Title: CIPK24 (CBL-interacting serine/threonine-protein kinase 24) in Arabidopsis thaliana

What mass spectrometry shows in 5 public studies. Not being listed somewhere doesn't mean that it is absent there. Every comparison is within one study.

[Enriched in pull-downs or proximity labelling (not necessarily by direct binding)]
* streptavidin pull-downs from roots of Arabidopsis thaliana seedlings fed biotin | CASP1-TurboID vs plasma membrane TurboID (SYP122) | quantified only in CASP1-TurboID (n=3)
* streptavidin pull-downs of biotinylated proteins from Arabidopsis thaliana seedlings | Turbo-FMT pull-down vs Turbo-YFP pull-down | 2.9x (n=3)
* streptavidin pull-downs from biotin-treated rhm1-1 mutant seedlings expressing TurboID-YFP-LTI6b vs streptavidin pull-downs from biotin-treated rhm1-1 mutant seedlings without TurboID construct | TurboID-YFP-LTI6b pull-down vs untagged rhm1-1 background | quantified only in LTI6b in rhm1-1 (n=3)
* streptavidin pull-downs of biotinylated proteins from five-day-old Arabidopsis thaliana seedlings | TurboID-YFP-REM1.2 vs Col-0 without TurboID, both in 0.5 M sorbitol for 15 min | quantified only in REM1.2 sorbitol (n=3)
* streptavidin pull-downs of biotinylated proteins from Arabidopsis thaliana seedlings expressing TurboID | ERC1-TurboID pull-down vs TurboID alone | 3.1x (n=3)
* streptavidin pull-downs from 7-day-old Arabidopsis thaliana seedlings expressing TurboID-Venus-ROP6 vs streptavidin pull-downs from 7-day-old Arabidopsis thaliana seedlings expressing TurboID-YFP | TurboID-ROP6 pull-down vs TurboID-YFP alone, both mock-treated | 7.5x (n=3)